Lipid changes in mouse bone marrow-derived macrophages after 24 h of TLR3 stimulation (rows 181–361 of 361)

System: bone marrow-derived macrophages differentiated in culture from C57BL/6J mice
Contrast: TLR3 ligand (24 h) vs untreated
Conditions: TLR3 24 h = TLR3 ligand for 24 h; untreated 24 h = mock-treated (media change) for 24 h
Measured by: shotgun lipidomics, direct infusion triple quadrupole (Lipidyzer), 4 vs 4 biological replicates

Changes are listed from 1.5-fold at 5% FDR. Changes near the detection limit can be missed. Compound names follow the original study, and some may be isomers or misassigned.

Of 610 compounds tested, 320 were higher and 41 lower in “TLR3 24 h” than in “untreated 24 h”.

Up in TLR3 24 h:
TG 16:0_35:0  2.6-fold
TG 18:0_28:0  2.6-fold
TG 18:1_28:0  2.5-fold
TG 16:0_37:1  2.5-fold
TG 16:0_35:1  2.5-fold
TG 16:0_35:2  2.5-fold
TG 18:0_36:2  2.5-fold
TG 16:0_28:0  2.5-fold
TG 16:0_36:7  2.5-fold
TG 14:0_33:1  2.5-fold
TG 16:0_37:0  2.5-fold
TG 20:2_30:0  2.4-fold
Cer 18:1;O2/22:0  2.4-fold
TG 18:0_34:3  2.4-fold
TG 16:0_38:2  2.4-fold
TG 14:0_33:0  2.4-fold
TG 18:2_33:1  2.4-fold
TG 16:0_36:6  2.4-fold
LPC 20:4  2.4-fold
Cer 18:0;O2/22:0  2.4-fold
TG 20:1_34:0  2.4-fold
TG 14:0_36:1  2.4-fold
PC 17:0/20:4  2.4-fold
TG 18:0_35:1  2.4-fold
TG 18:1_34:3  2.3-fold
TG 20:1_30:0  2.3-fold
TG 18:0_36:1  2.3-fold
PC 18:0/20:3  2.3-fold
PC 18:0/20:0  2.3-fold
Cer 18:1;O2/20:0  2.3-fold
TG 18:0_33:0  2.3-fold
TG 17:0_36:1  2.3-fold
TG 16:0_38:1  2.3-fold
PC 16:0/22:5  2.3-fold
TG 20:0_34:1  2.3-fold
TG 18:1_33:0  2.3-fold
TG 18:2_34:1  2.3-fold
TG 18:1_36:1  2.3-fold
TG 18:1_35:1  2.3-fold
TG 18:1_29:0  2.2-fold
TG 14:0_36:0  2.2-fold
TG 17:0_36:3  2.2-fold
TG 18:0_33:1  2.2-fold
TG 18:1_33:1  2.2-fold
PC 14:0/20:3  2.2-fold
TG 18:1_37:0  2.2-fold
TG 20:1_34:1  2.2-fold
TG 16:1_38:3  2.2-fold
TG 18:1_36:0  2.2-fold
TG 20:4_34:2  2.2-fold
TG 18:1_36:2  2.2-fold
PC 17:0/18:2  2.2-fold
TG 15:0_36:1  2.2-fold
TG 18:0_36:0  2.2-fold
TG 17:0_34:0  2.2-fold
Cer 18:1;O2/24:0  2.1-fold
PC 14:0/20:2  2.1-fold
TG 18:2_30:0  2.1-fold
TG 16:0_34:3  2.1-fold
HexCer 18:1;O2/16:0  2.1-fold
PC 18:0/20:5  2.1-fold
TG 18:2_32:0  2.1-fold
DG 18:1_22:5  2.1-fold
PC 18:0/18:2  2.1-fold
PE O-18:0/22:5  2.1-fold
TG 20:1_34:2  2.1-fold
PC 18:1/22:4  2.1-fold
TG 17:0_36:2  2-fold
Cer 18:0;O2/24:0  2-fold
PE 18:0/22:5  2-fold
Hex2Cer 24:0  2-fold
PE P-18:0/22:5  2-fold
TG 22:5_38:5  2-fold
PC 18:0/14:0  2-fold
PE O-18:0/22:4  2-fold
PC 17:0/18:1  2-fold
TG 14:0_36:2  2-fold
DG 16:0_22:5  2-fold
TG 16:0_33:2  2-fold
PC 16:0/20:1  2-fold
TG 20:0_34:2  2-fold
TG 16:0_33:1  2-fold
TG 18:1_31:1  2-fold
TG 22:5_36:4  1.9-fold
PC 17:0/20:3  1.9-fold
Cer 18:1;O2/14:0  1.9-fold
PC 15:0/20:4  1.9-fold
TG 15:0_36:2  1.9-fold
PC 14:0/20:1  1.9-fold
TG 20:0_32:0  1.9-fold
TG 20:1_32:0  1.9-fold
PE 18:0/22:4  1.9-fold
PE P-18:0/22:6  1.9-fold
PC 16:0/18:0  1.9-fold
TG 18:2_35:2  1.9-fold
TG 14:0_31:0  1.9-fold
TG 18:2_34:2  1.9-fold
TG 17:0_34:1  1.9-fold
PE 17:0/22:4  1.9-fold
PC 18:2/22:5  1.9-fold
TG 18:2_32:1  1.9-fold
TG 18:1_31:0  1.9-fold
TG 14:1_34:0  1.8-fold
TG 14:0_34:0  1.8-fold
PC 15:0/18:1  1.8-fold
TG 20:4_36:4  1.8-fold
HexCer with a 22:1 acyl chain  1.8-fold
PC 18:0/22:6  1.8-fold
PC 18:2/20:4  1.8-fold
PC 16:0/22:1  1.8-fold
TG 18:0_30:0  1.8-fold
FA 22:5  1.8-fold
TG 16:0_29:0  1.8-fold
PE P-18:2/20:4  1.8-fold
PC 20:0/18:1  1.8-fold
TG 16:0_33:0  1.8-fold
PE P-18:0/20:4  1.8-fold
TG 18:0_34:2  1.8-fold
TG 16:1_36:3  1.8-fold
TG 16:0_36:0  1.8-fold
TG 18:0_31:0  1.7-fold
TG 14:0_30:0  1.7-fold
PC 18:2/20:1  1.7-fold
PE 18:0/18:0  1.7-fold
Cer 18:1;O2/26:1  1.7-fold
TG 18:0_34:0  1.7-fold
TG 20:1_32:1  1.7-fold
PE O-18:0/22:6  1.7-fold
PC 14:0/22:6  1.7-fold
TG 15:0_34:0  1.7-fold
PC 16:0/20:4  1.7-fold
PC 18:1/20:4  1.7-fold
PC 18:1/22:5  1.7-fold
TG 17:0_30:0  1.7-fold
TG 16:0_36:1  1.7-fold
PC 18:0/18:1  1.7-fold
PE 18:0/22:6  1.7-fold
DG 18:0_22:6  1.7-fold
PE P-18:0/22:4  1.7-fold
PC 18:1/20:3  1.7-fold
PC 18:2/20:2  1.7-fold
PC 18:0/18:0  1.7-fold
FA 22:6  1.7-fold
HexCer 18:1;O2/18:0  1.7-fold
TG 18:1_34:0  1.7-fold
PC 18:2/20:3  1.7-fold
TG 18:0_34:1  1.7-fold
FA 15:0  1.7-fold
TG 16:0_36:2  1.6-fold
PC 18:0/20:2  1.6-fold
TG 14:1_36:1  1.6-fold
TG 20:0_32:1  1.6-fold
TG 16:0_31:1  1.6-fold
PE O-18:0/20:5  1.6-fold
PE 17:0/22:6  1.6-fold
PE 18:0/20:1  1.6-fold
PE P-16:0/22:6  1.6-fold
HexCer with a 22:0 acyl chain  1.6-fold
PE P-18:0/20:5  1.6-fold
PC 16:0/20:3  1.6-fold
TG 12:0_34:0  1.6-fold
PC 15:0/18:2  1.6-fold
TG 14:0_34:1  1.6-fold
TG 18:1_30:0  1.6-fold
PC 18:0/20:1  1.5-fold
TG 17:0_32:0  1.5-fold
PC 18:1/20:1  1.5-fold
PE 17:0/22:5  1.5-fold
TG 15:0_34:1  1.5-fold
TG 14:1_36:2  1.5-fold
PC 16:0/20:2  1.5-fold
TG 18:1_29:1  1.5-fold
TG 18:0_32:2  1.5-fold
TG 16:1_31:1  1.5-fold
PC 14:0/18:2  1.5-fold
PC 18:1/20:5  1.5-fold
HexCer with a 24:0 acyl chain  1.5-fold
TG 15:0_30:0  1.5-fold
PE O-18:0/18:0  1.5-fold
PE P-18:1/22:5  1.5-fold
PE P-18:1/22:6  1.5-fold